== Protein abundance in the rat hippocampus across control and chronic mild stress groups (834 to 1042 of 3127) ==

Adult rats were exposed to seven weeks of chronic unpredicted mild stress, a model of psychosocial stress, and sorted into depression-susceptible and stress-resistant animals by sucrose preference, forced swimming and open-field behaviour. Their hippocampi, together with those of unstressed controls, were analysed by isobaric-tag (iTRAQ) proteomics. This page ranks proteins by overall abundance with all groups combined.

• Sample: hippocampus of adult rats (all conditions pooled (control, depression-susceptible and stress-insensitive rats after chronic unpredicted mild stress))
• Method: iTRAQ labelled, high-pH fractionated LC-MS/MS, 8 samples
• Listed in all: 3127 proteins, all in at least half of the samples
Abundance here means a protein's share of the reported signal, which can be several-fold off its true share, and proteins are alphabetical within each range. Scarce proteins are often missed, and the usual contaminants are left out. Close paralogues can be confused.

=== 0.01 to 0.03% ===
symbol,protein_name
Abhd12,Lysophosphatidylserine lipase ABHD12
Abi1,Abl interactor 1
Acaca,Acetyl-CoA carboxylase 1
Acsl1,Long-chain-fatty-acid--CoA ligase 1
Acy1a,Aminoacylase-1A
Acyp2,Acylphosphatase-2
Adam22,ADAM metallopeptidase domain 22
Agap2,"Arf-GAP with GTPase, ANK repeat and PH domain-containing protein 2"
Ahnak,AHNAK nucleoprotein
Aip,AH receptor-interacting protein
Akap5,A-kinase anchor protein 5
Aldh3a2,Aldehyde dehydrogenase family 3 member A2
Aldh4a1,"Delta-1-pyrroline-5-carboxylate dehydrogenase, mitochondrial"
Anxa4,Annexin A4
Ap1m1,AP-1 complex subunit mu-1
Appl1,"Adaptor protein, phosphotyrosine interacting with PH domain and leucine zipper 1"
Aprt,Adenine phosphoribosyltransferase
Arcn1,Coatomer subunit delta
Arf5,ADP-ribosylation factor 5
Arhgap1,Rho GTPase activating protein 1
Arpc4,
Arpc5l,Actin-related protein 2/3 complex subunit 5-like protein
Atad3a,ATPase family AAA domain-containing protein 3A
Atp1b3,Sodium/potassium-transporting ATPase subunit beta-3
Atp5f1d,"ATP synthase F(1) complex subunit delta, mitochondrial"
Atp5pf,"ATP synthase peripheral stalk subunit F6, mitochondrial"
Atp6v1g2,V-type proton ATPase subunit G
Brk1,Protein BRICK1
Bsg,Basigin
C3,Complement C3
Cab39,Calcium binding protein 39
Cacybp,Calcyclin-binding protein
Cadm2,Cell adhesion molecule 2
Cadm3,Cell adhesion molecule 3
Camk2d,Calcium/calmodulin-dependent protein kinase type II subunit delta
Capns1,Calpain small subunit 1
Cd9,CD9 antigen
Cdc42,Cell division control protein 42 homolog
Cend1,Cell cycle exit and neuronal differentiation protein 1
Clpp,ATP-dependent Clp protease proteolytic subunit
Clu,Clusterin
Cmpk1,UMP-CMP kinase
Cmpk2,"UMP-CMP kinase 2, mitochondrial"
Copa,Coatomer subunit alpha
Copb1,Coatomer subunit beta
Copb2,Coatomer subunit beta'
Csnk2b,Casein kinase II subunit beta
Ctbp1,C-terminal-binding protein 1
Cttn,Src substrate cortactin
Dars1,"Aspartate--tRNA ligase, cytoplasmic"
Dbnl,Drebrin-like protein
Dbt,Dihydrolipoamide acetyltransferase component of pyruvate dehydrogenase complex
Dclk2,Serine/threonine-protein kinase DCLK2
Dctn4,Dynactin subunit 4
Ddost,Dolichyl-diphosphooligosaccharide--protein glycosyltransferase 48 kDa subunit
Dnajc5,DnaJ homolog subfamily C member 5
Dnm2,dynamin GTPase
Dpp10,Inactive dipeptidyl peptidase 10
Dync1li1,Cytoplasmic dynein 1 light intermediate chain 1
Dync1li2,Cytoplasmic dynein 1 light intermediate chain 2
Ehd1,EH domain-containing protein 1
Eif3a,Eukaryotic translation initiation factor 3 subunit A
Eml2,Echinoderm microtubule-associated protein-like 2
Eps15l1,Epidermal growth factor receptor substrate 15-like 1
Erp44,
Etfa,"Electron transfer flavoprotein subunit alpha, mitochondrial"
Fabp7,"Fatty acid-binding protein, brain"
Farsb,Phenylalanine--tRNA ligase beta subunit
Fkbp1a,Peptidyl-prolyl cis-trans isomerase FKBP1A
Flot2,Flotillin-2
Folh1,Glutamate carboxypeptidase 2
G3bp2,Ras GTPase-activating protein-binding protein 2
Gabbr1,Gamma-aminobutyric acid type B receptor subunit 1
Ganab,Glucosidase II alpha subunit
Gclc,Glutamate--cysteine ligase catalytic subunit
Gcsh,"Glycine cleavage system H protein, mitochondrial"
Gdap1l1,Ganglioside-induced differentiation-associated protein 1-like 1
Gsto1,Glutathione S-transferase omega-1
Hapln4,Hyaluronan and proteoglycan link protein 4
Hibadh,"3-hydroxyisobutyrate dehydrogenase, mitochondrial"
Hibch,"3-hydroxyisobutyryl-CoA hydrolase, mitochondrial"
Hnrnph3,Heterogeneous nuclear ribonucleoprotein H3
Hnrnpl,Heterogeneous nuclear ribonucleoprotein L
Hnrnpul2,Heterogeneous nuclear ribonucleoprotein U-like 2
Hp1bp3,Heterochromatin protein 1-binding protein 3
Hsd17b4,Peroxisomal multifunctional enzyme type 2
Huwe1,"HECT, UBA and WWE domain containing E3 ubiquitin protein ligase 1"
Igh-1a,Ig gamma-2B chain C region
Ilf3,Interleukin enhancer-binding factor 3
Ipo4,Importin 4
Isoc1,Isochorismatase domain-containing protein 1
Itgb1,Integrin beta-1
Itpka,Inositol-trisphosphate 3-kinase A
Khsrp,Far upstream element-binding protein 2
Kif1a,Kinesin-like protein KIF1A
Lamc1,Laminin subunit gamma-1
Lancl1,Glutathione S-transferase LANCL1
Lingo1,
Lxn,Latexin
Madd,MAP kinase-activating death domain protein
Mccc2,"Methylcrotonoyl-CoA carboxylase beta chain, mitochondrial"
Mfn2,Mitofusin-2
Mtarc2,Mitochondrial amidoxime reducing component 2
Mtpn,Myotrophin
Myef2,Myelin expression factor 2
Myh14,Myosin heavy chain 14
Naa15,"N(alpha)-acetyltransferase 15, NatA auxiliary subunit"
Naxd,ATP-dependent (S)-NAD(P)H-hydrate dehydratase
Ncan,Neurocan core protein
Ndufa2,NADH dehydrogenase [ubiquinone] 1 alpha subcomplex subunit 2
Ndufb5,"NADH dehydrogenase [ubiquinone] 1 beta subcomplex subunit 5, mitochondrial"
Ndufb7,NADH dehydrogenase [ubiquinone] 1 beta subcomplex subunit 7
Ndufb8,"NADH dehydrogenase [ubiquinone] 1 beta subcomplex subunit 8, mitochondrial"
Ndufc2,NADH dehydrogenase [ubiquinone] 1 subunit C2
Ndufs7,
Necab2,N-terminal EF-hand calcium-binding protein 2
Nedd4l,E3 ubiquitin-protein ligase
Nlgn3,Neuroligin-3
Nptxr,Neuronal pentraxin receptor
Nras,GTPase NRas
Nrxn1,Neurexin-1
Osbp,Oxysterol-binding protein
P56571,"ES1 protein homolog, mitochondrial"
Paip1,Poly(A) binding protein interacting protein 1
Pak3,Serine/threonine-protein kinase PAK 3
Pccb,"Propionyl-CoA carboxylase beta chain, mitochondrial"
Pck2,"Phosphoenolpyruvate carboxykinase [GTP], mitochondrial"
Pea15,Astrocytic phosphoprotein PEA-15
Pgls,6-phosphogluconolactonase
Pithd1,
Plcd1,
Por,NADPH--cytochrome P450 reductase
Ppp1r9a,Neurabin-1
Ppp1r9b,Neurabin-2
Ppt1,Palmitoyl-protein thioesterase 1
Prpf19,Pre-mRNA-processing factor 19
Prpf8,Pre-mRNA-processing-splicing factor 8
Prph,Peripherin
Psma3,Proteasome subunit alpha type-3
Psma4,Proteasome subunit alpha type-4
Psma5,Proteasome subunit alpha type-5
Psmb4,Proteasome subunit beta type-4
Psmb7,Proteasome subunit beta type-7
Ptges3,Prostaglandin E synthase 3
Ptpa,Serine/threonine-protein phosphatase 2A activator
Rab4a,Ras-related protein Rab-4A
Rab5b,small monomeric GTPase
Rabep1,Rab GTPase-binding effector protein 1
Rabl6,"RAB, member RAS oncogene family-like 6"
Ranbp1,RAN binding protein 1
Rars1,"Arginine--tRNA ligase, cytoplasmic"
Rasal1,RAS protein activator like 1
Rdx,Radixin
Rgs7,Regulator of G-protein signaling 7
Rhoa,Transforming protein RhoA
Rims1,Regulating synaptic membrane exocytosis protein 1
Rnf14,
Rnh1,Ribonuclease inhibitor
Rpl12,Large ribosomal subunit protein uL11
Rpl13a,Large ribosomal subunit protein uL13
Rpl23,Large ribosomal subunit protein uL14
Rpl23a,Large ribosomal subunit protein uL23
Rpl24,Large ribosomal subunit protein eL24
Rpl7a,Large ribosomal subunit protein eL8
Rplp1,Large ribosomal subunit protein P1
Rps11,Small ribosomal subunit protein uS17
Rps18,Small ribosomal subunit protein uS13
Rps2,Small ribosomal subunit protein uS5
Rps7,Small ribosomal subunit protein eS7
Rtcb,RNA-splicing ligase RtcB homolog
Rtraf,"RNA transcription, translation and transport factor protein"
Ruvbl2,RuvB-like helicase
Sae1,SUMO-activating enzyme subunit 1
Sccpdh,Saccharopine dehydrogenase-like oxidoreductase
Sec23a,Protein transport protein SEC23
Sec31a,Protein transport protein Sec31A
Serbp1,SERPINE1 mRNA-binding protein 1
Sgsm1,Small G protein signaling modulator 1
Sh3bgrl3,SH3 domain-binding glutamic acid-rich-like protein 3
Shank1,SH3 and multiple ankyrin repeat domains protein 1
Shank2,SH3 and multiple ankyrin repeat domains protein 2
Slc25a20,Mitochondrial carnitine/acylcarnitine carrier protein
Slc32a1,Vesicular inhibitory amino acid transporter
Snd1,Staphylococcal nuclease domain-containing protein 1
Snph,Syntaphilin
Snx4,Sorting nexin 4
Srgap3,SLIT-ROBO Rho GTPase-activating protein 3
Sri,LOC683667 protein
Ssb,Lupus La protein homolog
Stx7,Syntaxin-7
Stxbp5,Syntaxin-binding protein 5
Synpo,Synaptopodin
Tbcb,Tubulin-folding cofactor B
Timm50,Mitochondrial import inner membrane translocase subunit TIM50
Tjp2,Tight junction protein 2
Tmx1,Thioredoxin-related transmembrane protein 1
Tpd52l2,Tumor protein D54
Tpm4,Tropomyosin alpha-4 chain
Tppp3,Tubulin polymerization-promoting protein family member 3
Tpt1,Translationally-controlled tumor protein
Trappc3,Trafficking protein particle complex subunit 3
Twf2,Twinfilin actin-binding protein 2
Txnl1,Thioredoxin-like protein 1
Txnrd1,"Thioredoxin reductase 1, cytoplasmic"
Ube2m,
Uggt1,UDP-glucose:glycoprotein glucosyltransferase 1
Usp7,Ubiquitin carboxyl-terminal hydrolase 7
Wdfy3,WD repeat and FYVE domain-containing protein 3
Wfs1,Wolframin ER transmembrane glycoprotein